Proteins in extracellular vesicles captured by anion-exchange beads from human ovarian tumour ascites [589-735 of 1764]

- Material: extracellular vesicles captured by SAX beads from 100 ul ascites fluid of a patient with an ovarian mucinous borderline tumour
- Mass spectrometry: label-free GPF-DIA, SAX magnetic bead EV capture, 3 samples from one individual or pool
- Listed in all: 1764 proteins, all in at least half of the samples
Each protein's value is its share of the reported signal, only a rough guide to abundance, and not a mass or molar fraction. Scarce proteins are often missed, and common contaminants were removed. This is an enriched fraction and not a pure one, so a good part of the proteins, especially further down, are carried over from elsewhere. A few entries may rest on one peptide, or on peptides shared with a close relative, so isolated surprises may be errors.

| Gene name | Accession | Description | Share (ppm) | Detected in | Known location |
| --- | --- | --- | --- | --- | --- |
| GPC6 | Q9Y625 | Glypican-6 | 71 | 3/3 | cell membrane and secreted |
| RRAS | P10301 | Ras-related protein R-Ras | 71 | 3/3 | cell membrane |
| RPL18A | Q02543 | Large ribosomal subunit protein eL20 | 71 | 3/3 | cytoplasm |
| EIF3L | Q9Y262 | Eukaryotic translation initiation factor 3 subunit L | 71 | 3/3 | cytoplasm |
| IQGAP1 | P46940 | Ras GTPase-activating-like protein IQGAP1 | 70 | 3/3 | cell membrane and nucleus |
| SERPINA5 | P05154 | Plasma serine protease inhibitor | 70 | 3/3 | secreted and extracellular space |
| HNRNPD | Q14103 | Heterogeneous nuclear ribonucleoprotein D0 | 70 | 3/3 | nucleus and cytoplasm |
| S100A4 | P26447 | Protein S100-A4 | 70 | 3/3 | secreted and nucleus |
| ACTR3 | P61158 | Actin-related protein 3 | 70 | 3/3 | cytoplasm and cytoskeleton |
| TLN1 | Q9Y490 | Talin-1 | 70 | 3/3 | cell projection and ruffle membrane |
| PSMB5 | P28074 | Proteasome subunit beta type-5 | 70 | 3/3 | cytoplasm and nucleus |
| CTTN | Q14247 | Src substrate cortactin | 70 | 3/3 | cytoplasm and cytoskeleton |
| CST3 | P01034 | Cystatin-C | 70 | 3/3 | secreted |
| MATR3 | P43243 | Matrin-3 | 69 | 3/3 | nucleus |
| UBE2V1 | Q13404 | Ubiquitin-conjugating enzyme E2 variant 1 | 69 | 3/3 | nucleus |
| F12 | P00748 | Coagulation factor XII | 69 | 3/3 | secreted |
| COL1A1 | P02452 | Collagen alpha-1(I) chain | 69 | 3/3 | secreted and extracellular space |
| LAMA5 | O15230 | Laminin subunit alpha-5 | 69 | 3/3 | secreted and extracellular space |
| IGKV1-8 | A0A0C4DH67 | Immunoglobulin kappa variable 1-8 | 69 | 3/3 | secreted and cell membrane |
| OS9 | Q13438 | Protein OS-9 | 69 | 3/3 | endoplasmic reticulum |
| FLNA | P21333 | Filamin-A | 69 | 3/3 | cytoplasm and cell cortex |
| PDCD6IP | Q8WUM4 | Programmed cell death 6-interacting protein | 69 | 3/3 | cytoplasm and cytosol |
| SEPTIN2 | Q15019 | Septin-2 | 68 | 3/3 | cytoplasm and cytoskeleton |
| SNX9 | Q9Y5X1 | Sorting nexin-9 | 68 | 3/3 | cytoplasmic vesicle membrane and cell membrane |
| EIF3K | Q9UBQ5 | Eukaryotic translation initiation factor 3 subunit K | 68 | 3/3 | nucleus and cytoplasm |
| RPL10A | P62906 | Large ribosomal subunit protein uL1 | 68 | 3/3 | cytoplasm |
| BMP1 | P13497 | Bone morphogenetic protein 1 | 68 | 3/3 | Golgi and secreted |
| XYLT1 | Q86Y38 | Xylosyltransferase 1 | 68 | 3/3 | Golgi and secreted |
| MYL12B/MYL12A | O14950 | Myosin regulatory light chain 12B | 68 | 3/3 |  |
| FGFR1 | P11362 | Fibroblast growth factor receptor 1 | 67 | 3/3 | cell membrane and nucleus |
| CYFIP1 | Q7L576 | Cytoplasmic FMR1-interacting protein 1 | 67 | 3/3 | cytoplasm and perinuclear region |
| RPL34 | P49207 | Large ribosomal subunit protein eL34 | 67 | 3/3 | cytoplasm and cytosol |
| EFNB3 | Q15768 | Ephrin-B3 | 67 | 3/3 | membrane |
| MUC1 | P15941 | Mucin-1 | 67 | 3/3 | apical cell membrane and secreted |
| ANXA3 | P12429 | Annexin A3 | 67 | 3/3 |  |
| NNMT | P40261 | Nicotinamide N-methyltransferase | 67 | 3/3 | cytoplasm |
| GLIPR2 | Q9H4G4 | Golgi-associated plant pathogenesis-related protein 1 | 67 | 3/3 | Golgi |
| VAV1 | P15498 | Proto-oncogene vav | 66 | 2/3 |  |
| FTL | P02792 | Ferritin light chain | 66 | 3/3 | cytoplasmic vesicle and autophagosome |
| ELOB | Q15370 | Elongin-B | 66 | 3/3 | nucleus |
| SNRNP70 | P08621 | U1 small nuclear ribonucleoprotein 70 kDa | 66 | 3/3 | nucleus and nucleoplasm |
| PDGFRB | P09619 | Platelet-derived growth factor receptor beta | 65 | 3/3 | cell membrane and cytoplasmic vesicle |
| CYB5R3 | P00387 | NADH-cytochrome b5 reductase 3 | 65 | 3/3 | endoplasmic reticulum and mitochondrion |
| CLIC3 | O95833 | Chloride intracellular channel protein 3 | 65 | 3/3 | nucleus and membrane |
| UBA1 | P22314 | Ubiquitin-like modifier-activating enzyme 1 | 65 | 3/3 | cytoplasm and mitochondrion |
| RUFY1 | Q96T51 | RUN and FYVE domain-containing protein 1 | 64 | 3/3 | early endosome membrane |
| HYOU1 | Q9Y4L1 | Hypoxia up-regulated protein 1 | 64 | 3/3 | endoplasmic reticulum |
| RAB3GAP2 | Q9H2M9 | Rab3 GTPase-activating protein non-catalytic subunit | 64 | 3/3 | cytoplasm and endoplasmic reticulum |
| CPNE3 | O75131 | Copine-3 | 64 | 3/3 | nucleus and cytoplasm |
| PSMD8 | P48556 | 26S proteasome non-ATPase regulatory subunit 8 | 64 | 3/3 |  |
| WASF2 | Q9Y6W5 | Actin-binding protein WASF2 | 64 | 3/3 | cytoplasm and cytoskeleton |
| PLXNB1 | O43157 | Plexin-B1 | 63 | 3/3 | cell membrane and secreted |
| SPTBN1 | Q01082 | Spectrin beta chain, non-erythrocytic 1 | 63 | 3/3 | cytoplasm and cytoskeleton |
| P4HA1 | P13674 | Prolyl 4-hydroxylase subunit alpha-1 | 63 | 3/3 | endoplasmic reticulum |
| MYO1C | O00159 | Unconventional myosin-Ic | 63 | 3/3 | cytoplasm and nucleus |
| EIF2B3 | Q9NR50 | Translation initiation factor eIF2B subunit gamma | 63 | 3/3 | cytoplasm and cytosol |
| FCGBP | Q9Y6R7 | IgGFc-binding protein | 63 | 3/3 | secreted |
| IGHV3-49 | A0A0A0MS15 | Immunoglobulin heavy variable 3-49 | 63 | 3/3 | secreted and cell membrane |
| CFD | P00746 | Complement factor D | 63 | 3/3 | secreted |
| IGHV4-4 | A0A075B6R2 | Immunoglobulin heavy variable 4-4 | 63 | 3/3 | secreted and cell membrane |
| PSMB7 | Q99436 | Proteasome subunit beta type-7 | 63 | 3/3 | cytoplasm and nucleus |
| EIF4G1 | Q04637 | Eukaryotic translation initiation factor 4 gamma 1 | 62 | 3/3 | cytoplasm and nucleus |
| GNL1 | P36915 | Guanine nucleotide-binding protein-like 1 | 62 | 3/3 |  |
| IGHV4-61/IGHV4-59 | A0A0C4DH41 | Immunoglobulin heavy variable 4-61 | 62 | 3/3 | secreted and cell membrane |
| PCSK9 | Q8NBP7 | Proprotein convertase subtilisin/kexin type 9 | 62 | 3/3 | cytoplasm and secreted |
| MAPRE1 | Q15691 | Microtubule-associated protein RP/EB family member 1 | 62 | 3/3 | cytoplasm and cytoskeleton |
| WDR1 | O75083 | WD repeat-containing protein 1 | 62 | 3/3 | cytoplasm and cytoskeleton |
| EPYC | Q99645 | Epiphycan | 62 | 3/3 | secreted and extracellular space |
| AP2A1 | O95782 | AP-2 complex subunit alpha-1 | 61 | 3/3 | cell membrane and membrane |
| DLST | P36957 | Dihydrolipoyllysine-residue succinyltransferase component of 2-oxoglutarate dehydrogenase complex, mitochondrial | 61 | 3/3 | mitochondrion and nucleus |
| RALY | Q9UKM9 | RNA-binding protein Raly | 61 | 3/3 | nucleus |
| VCL | P18206 | Vinculin | 61 | 3/3 | cell membrane and cell junction |
| PSMD13 | Q9UNM6 | 26S proteasome non-ATPase regulatory subunit 13 | 61 | 3/3 |  |
| RPS8 | P62241 | Small ribosomal subunit protein eS8 | 60 | 3/3 | cytoplasm and membrane |
| NUCKS1 | Q9H1E3 | Nuclear ubiquitous casein and cyclin-dependent kinase substrate 1 | 60 | 3/3 | nucleus and chromosome |
| PSMB10 | P40306 | Proteasome subunit beta type-10 | 60 | 3/3 | cytoplasm and nucleus |
| BZW1 | Q7L1Q6 | eIF5-mimic protein 2 | 60 | 3/3 |  |
| LEFTY1 | O75610 | Left-right determination factor 1 | 60 | 3/3 | secreted |
| PTGFRN | Q9P2B2 | Prostaglandin F2 receptor negative regulator | 60 | 3/3 | endoplasmic reticulum and Golgi |
| FLII | Q13045 | Protein flightless-1 homolog | 60 | 3/3 | nucleus and cytoplasm |
| PTPRG | P23470 | Receptor-type tyrosine-protein phosphatase gamma | 60 | 3/3 | membrane |
| CTSG | P08311 | Cathepsin G | 60 | 3/3 | cell membrane and cytoplasmic granule |
| C8B | P07358 | Complement component C8 beta chain | 60 | 3/3 | secreted and target cell membrane |
| HMGB2 | P26583 | High mobility group protein B2 | 60 | 3/3 | nucleus and chromosome |
| TPM4 | P67936 | Tropomyosin alpha-4 chain | 59 | 3/3 | cytoplasm and cytoskeleton |
| TUBB2A | Q13885 | Tubulin beta-2A chain | 59 | 3/3 | cytoplasm and cytoskeleton |
| SPOCK1 | Q08629 | Testican-1 | 59 | 3/3 | secreted and extracellular space |
| DCTN2 | Q13561 | Dynactin subunit 2 | 59 | 3/3 | cytoplasm and cytoskeleton |
| SEZ6L2 | Q6UXD5 | Seizure 6-like protein 2 | 59 | 2/3 | cell membrane and endoplasmic reticulum |
| CANX | P27824 | Calnexin | 58 | 3/3 | endoplasmic reticulum and mitochondrion |
| MARCKS | P29966 | Myristoylated alanine-rich C-kinase substrate | 58 | 3/3 | cell membrane and cytoplasm |
| IGLV7-43 | P04211 | Immunoglobulin lambda variable 7-43 | 58 | 3/3 | secreted and cell membrane |
| SERPINB1 | P30740 | Leukocyte elastase inhibitor | 58 | 3/3 | secreted and cytoplasm |
| HGFAC | Q04756 | Hepatocyte growth factor activator serine protease | 58 | 3/3 | secreted |
| LSP1 | P33241 | Lymphocyte-specific protein 1 | 58 | 3/3 | cell membrane |
| MFAP4 | P55083 | Microfibril-associated glycoprotein 4 | 58 | 3/3 | secreted and extracellular space |
| MADCAM1 | Q13477 | Mucosal addressin cell adhesion molecule 1 | 58 | 3/3 | membrane |
| PDCD10 | Q9BUL8 | Programmed cell death protein 10 | 57 | 2/3 | cytoplasm and Golgi |
| G3BP1 | Q13283 | Ras GTPase-activating protein-binding protein 1 | 57 | 3/3 | cytoplasm and cytosol |
| HNRNPK | P61978 | Heterogeneous nuclear ribonucleoprotein K | 57 | 3/3 | cytoplasm and nucleus |
| CORO1A | P31146 | Coronin-1A | 57 | 3/3 | cytoplasm and cytoskeleton |
| CDON | Q4KMG0 | Cell adhesion molecule-related/down-regulated by oncogenes | 57 | 3/3 | cell membrane |
| FSTL1 | Q12841 | Follistatin-related protein 1 | 57 | 3/3 | secreted |
| RPS14 | P62263 | Small ribosomal subunit protein uS11 | 56 | 3/3 | cytoplasm and nucleus |
| PDLIM1 | O00151 | PDZ and LIM domain protein 1 | 56 | 3/3 | cytoplasm and cytoskeleton |
| AKR1A1 | P14550 | Aldo-keto reductase family 1 member A1 | 56 | 3/3 | cytoplasm and cytosol |
| RAB35 | Q15286 | Ras-related protein Rab-35 | 56 | 2/3 | cell membrane and membrane |
| PSMD5 | Q16401 | 26S proteasome non-ATPase regulatory subunit 5 | 56 | 3/3 |  |
| GPX1 | P07203 | Glutathione peroxidase 1 | 56 | 3/3 | cytoplasm and mitochondrion |
| PIBF1 | Q8WXW3 | Progesterone-induced-blocking factor 1 | 56 | 3/3 | cytoplasm and cytoskeleton |
| NASP | P49321 | Nuclear autoantigenic sperm protein | 56 | 3/3 | cytoplasm and nucleus |
| IGLV8-61 | A0A075B6I0 | Immunoglobulin lambda variable 8-61 | 56 | 3/3 | secreted and cell membrane |
| APOBR | Q0VD83 | Apolipoprotein B receptor | 55 | 3/3 | cell membrane |
| ABI1 | Q8IZP0 | Abl interactor 1 | 55 | 3/3 | cytoplasm and nucleus |
| MAMDC2 | Q7Z304 | MAM domain-containing protein 2 | 55 | 3/3 | secreted and extracellular space |
| CCT6A | P40227 | T-complex protein 1 subunit zeta | 55 | 3/3 | cytoplasm |
| IGHV2-26 | A0A0B4J1V2 | Immunoglobulin heavy variable 2-26 | 55 | 3/3 | secreted and cell membrane |
| HLA-C | P10321 | HLA class I histocompatibility antigen, C alpha chain | 55 | 3/3 | cell membrane and endoplasmic reticulum |
| BAIAP2 | Q9UQB8 | BAR/IMD domain-containing adapter protein 2 | 55 | 3/3 | cytoplasm and membrane |
| SLC44A2 | Q8IWA5 | Choline transporter-like protein 2 | 55 | 3/3 | cell membrane and mitochondrion |
| RBBP4 | Q09028 | Histone-binding protein RBBP4 | 54 | 3/3 | nucleus and chromosome |
| RPL32 | P62910 | Large ribosomal subunit protein eL32 | 54 | 3/3 | cytoplasm |
| HAS1 | Q92839 | Hyaluronan synthase 1 | 54 | 3/3 | membrane |
| IGFBP4 | P22692 | Insulin-like growth factor-binding protein 4 | 54 | 3/3 | secreted |
| EIF4G2 | P78344 | Eukaryotic translation initiation factor 4 gamma 2 | 54 | 3/3 |  |
| HSPA4 | P34932 | Heat shock 70 kDa protein 4 | 54 | 3/3 | cytoplasm |
| CCT7 | Q99832 | T-complex protein 1 subunit eta | 54 | 3/3 | cytoplasm |
| IL7R | P16871 | Interleukin-7 receptor subunit alpha | 54 | 2/3 | cell membrane and secreted |
| GSTO1 | P78417 | Glutathione S-transferase omega-1 | 54 | 3/3 | cytoplasm and cytosol |
| ILF3 | Q12906 | Interleukin enhancer-binding factor 3 | 54 | 3/3 | nucleus and nucleolus |
| PLIN3 | O60664 | Perilipin-3 | 54 | 3/3 | lipid droplet and endosome membrane |
| IGKV1D-16 | P01601 | Immunoglobulin kappa variable 1D-16 | 53 | 3/3 | secreted and cell membrane |
| EPB41L2 | O43491 | Band 4.1-like protein 2 | 53 | 3/3 | cytoplasm and cytoskeleton |
| PAK2 | Q13177 | Serine/threonine-protein kinase PAK 2 | 53 | 3/3 | cytoplasm and nucleus |
| LTBP4 | Q8N2S1 | Latent-transforming growth factor beta-binding protein 4 | 53 | 3/3 | secreted and extracellular space |
| DPYSL3 | Q14195 | Dihydropyrimidinase-related protein 3 | 53 | 3/3 | cytoplasm and cell projection |
| ITGB1 | P05556 | Integrin beta-1 | 53 | 3/3 | cell membrane and cell projection |
| SRSF3 | P84103 | Serine/arginine-rich splicing factor 3 | 53 | 3/3 | nucleus and cytoplasm |
| MYH10 | P35580 | Myosin-10 | 52 | 3/3 | cell projection and lamellipodium |
| KRT18 | P05783 | Keratin, type I cytoskeletal 18 | 52 | 3/3 | nucleus and cytoplasm |
| CAP1 | Q01518 | Adenylyl cyclase-associated protein 1 | 52 | 3/3 | cell membrane |
| CAVIN1 | Q6NZI2 | Caveolae-associated protein 1 | 52 | 3/3 | membrane and caveola |
| GGT5 | P36269 | Glutathione hydrolase 5 proenzyme | 52 | 3/3 | membrane |
| PABPC1 | P11940 | Polyadenylate-binding protein 1 | 51 | 3/3 | cytoplasm and stress granule |
| CERT1 | Q9Y5P4 | Ceramide transfer protein | 51 | 3/3 | cytoplasm and Golgi |
| PSMD11 | O00231 | 26S proteasome non-ATPase regulatory subunit 11 | 51 | 3/3 | nucleus and cytoplasm |
| ACTA2/ACTG2 | P62736 | Actin, aortic smooth muscle | 51 | 3/3 | cytoplasm and cytoskeleton |